== Atp5me ATP synthase F(0) complex subunit e, mitochondrial in Rattus norvegicus ==

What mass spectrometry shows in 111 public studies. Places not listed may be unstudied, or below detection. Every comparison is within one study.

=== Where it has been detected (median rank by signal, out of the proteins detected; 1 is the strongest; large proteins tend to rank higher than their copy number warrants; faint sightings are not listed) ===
- kidney tubules [rank 15 of 5900 (1 study)]
- glomerulus [rank 21 of 6200 (1 study)]
- atrial cardiomyocytes [rank 26 of 4400 (1 study)]
- heart left ventricle [rank 72 of 3300 (5 studies, 35 to 360)]
- cerebral cortex [rank 89 of 3900 (1 study)]
- cardiomyocytes [rank 110 of 3000 (3 studies, 40 to 550)]
- cerebellar white matter [rank 140 of 4900 (1 study)]
- cerebellum molecular layer [rank 150 of 5100 (1 study)]
- muscle [rank 100 of 1400 (1 study)]
- spinal cord [rank 220 of 5500 (4 studies, 84 to 610)]
- primary hepatocytes [rank 140 of 2200 (1 study)]
- skeletal muscle [rank 170 of 2600 (2 studies, 100 to 230)]
- kidney [rank 220 of 4000 (6 studies, 73 to 400)]
- heart [rank 160 of 2100 (14 studies, middle half 85 to 250)]
- heart ventricle [rank 170 of 2100 (1 study)]
- right ventricle [rank 140 of 1000 (1 study)]
- plantaris muscle [rank 160 of 1100 (1 study)]
- trigeminal ganglion [rank 350 of 4800 (1 study)]
- liver [rank 340 of 3300 (13 studies, middle half 220 to 410)]
- brain [rank 340 of 3200 (9 studies, middle half 190 to 400)]
- liver microtissues [rank 180 of 880 (1 study)]
- spermatocytes [rank 430 of 4300 (1 study)]
- tibialis anterior muscle [rank 170 of 640 (1 study)]
- INS-1E cells [rank 550 of 6300 (2 studies, 440 to 660)]
- hippocampus [rank 470 of 4400 (9 studies, middle half 290 to 720)]
- spinal dorsal horn [rank 290 of 1700 (1 study)]
- Sertoli cells [rank 480 of 4400 (1 study)]
- bone marrow mesenchymal stromal cells [rank 620 of 7300 (1 study)]
- neocortex [rank 420 of 3300 (1 study)]
- testis [rank 410 of 3000 (4 studies, 240 to 640)]
- gastrocnemius muscle [rank 160 of 400 (1 study)]
- prostate [rank 490 of 3900 (1 study)]
- frontal cortex [rank 630 of 5800 (2 studies, 560 to 700)]
- primitive heart tube [rank 750 of 7100 (1 study)]
- blood [rank 330 of 1400 (1 study)]
- PC12 cells [rank 560 of 3600 (1 study)]
- spermatids [rank 690 of 4200 (1 study)]
- nucleus accumbens [rank 860 of 5900 (2 studies, 200 to 1500)]
- submandibular gland [rank 780 of 4700 (1 study)]
- spleen [rank 590 of 2600 (1 study)]
- biotube graft [rank 460 of 1600 (1 study)]
- colon [rank 530 of 1800 (1 study)]
- heart primordium [rank 1100 of 7200 (1 study)]
- cochlea [rank 580 of 2000 (1 study)]
- retina [rank 350 of 690 (1 study)]
- lung [rank 980 of 5100 (3 studies, 500 to 1500)]
- INS-1 832/13 cells [rank 800 of 3200 (1 study)]
- neurointermediate lobe of pituitary [rank 1200 of 7400 (2 studies, 810 to 1700)]
- cortical neurons [rank 840 of 3300 (2 studies, 700 to 980)]
- ovary [rank 780 of 2400 (1 study)]
- astrocytes [rank 1000 of 3700 (1 study)]
- RCS cells [rank 990 of 3400 (1 study)]
- C6 cells [rank 480 of 770 (1 study)]
- medial amygdala [rank 1200 of 4500 (1 study)]
- cultured neuronal cells [rank 1600 of 6300 (1 study)]
- cardiomyocyte-neuron co-culture [rank 1000 of 2500 (1 study)]
- thymus [rank 1300 of 3800 (1 study)]
- ependymal cells [rank 710 of 1100 (1 study)]
- cardiac fibroblasts [rank 1300 of 2800 (1 study)]
- visual cortex [rank 1100 of 1900 (1 study)]
- NR8383 cells [rank 1700 of 3700 (2 studies, 780 to 2600)]
- lateral septum [rank 1900 of 3800 (1 study)]
- medial prefrontal cortex [rank 2200 of 4500 (1 study)]
- R28 cells [rank 2500 of 4200 (1 study)]
- INS-1 cells [rank 2900 of 5000 (1 study)]

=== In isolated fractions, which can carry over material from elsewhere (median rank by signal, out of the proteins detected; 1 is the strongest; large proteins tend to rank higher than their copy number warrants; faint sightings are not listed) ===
- right ventricle, mitochondria [rank 87 of 2500 (1 study)]
- INS-1E cells, membranes [rank 210 of 9300 (1 study)]
- kidney, mitochondria [rank 95 of 810 (1 study)]
- hippocampus, synaptosomes [rank 200 of 2100 (1 study)]
- striatum, membranes [rank 220 of 2400 (1 study)]
- frontal cortex, synaptosomes [rank 400 of 6700 (1 study)]
- liver, microsomes [rank 620 of 5400 (1 study)]
- heart, mitochondria [rank 240 of 790 (1 study)]
- PC12 cells, culture medium [rank 340 of 1200 (1 study)]
- INS-1E cells, nucleus [rank 1500 of 9300 (1 study)]

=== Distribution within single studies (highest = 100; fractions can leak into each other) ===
- heart 100, skeletal muscle 43, brain 32, kidney 26, down to spleen 3
- kidney 100, skeletal muscle 99, testis 30, lung 17
- brain 100, kidney 95, liver 70, testis 39
- fractions of INS-1E cells: membranes 100, whole 40, nucleus 14, cytoplasm 1

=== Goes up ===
- 3 days of differentiation vs undifferentiated myoblasts — membrane-enriched fraction of rat L6 myoblast cell line differentiated into myotubes — 1.3-fold (n=3)
- 7-day myotubes vs undifferentiated myoblasts — membrane-enriched fraction of rat L6 myoblast cell line differentiated into myotubes — 1.6-fold (n=3)
- ZSF1 obese HFpEF vs WKY control — liver of rats — 1.7-fold (n=5)

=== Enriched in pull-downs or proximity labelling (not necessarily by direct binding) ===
- PDE2A2-mCherry pull-down vs mCherry alone — RFP-Trap pull-downs from neonatal rat ventricular myocytes — quantified only in PDE2A2 bait (n=3)
- PDE3A1-mCherry pull-down vs mCherry alone — RFP-Trap pull-downs from neonatal rat ventricular myocytes — quantified only in PDE3A1 bait (n=3)

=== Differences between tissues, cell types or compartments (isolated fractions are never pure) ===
- cardiac fibroblasts vs cardiomyocytes — Rattus norvegicus — 4.7-fold lower (n=3)
- defect callus with scaffold vs contralateral bone, diabetic rats, 21 days — femoral bone tissue of rats — 1.7-fold higher (n=4)
- cytoplasm vs total lysate — Rattus norvegicus INS-1E cells — 82-fold lower (n=3)
- membrane fraction vs total lysate — Rattus norvegicus INS-1E cells — 1.9-fold higher (n=3)
- nucleus vs total lysate — Rattus norvegicus INS-1E cells — 3.1-fold lower (n=3)
- kidney vs lung — Rattus norvegicus — 6.2-fold higher (n=8, technical repeats)
- tubules vs glomeruli, after ex vivo perifusion — Rattus norvegicus — 2.9-fold higher (n=3)
- lung vs kidney — Rattus norvegicus — 6.1-fold lower (n=4)
- skeletal muscle vs liver, both fresh frozen — Rattus norvegicus — 2.2-fold higher (n=4)
- testis vs liver, both fresh frozen — Rattus norvegicus — 3-fold lower (n=4)
- testis vs kidney — Rattus norvegicus — 3.2-fold lower (n=4)
- testis vs liver — Rattus norvegicus — 1.8-fold lower (n=3)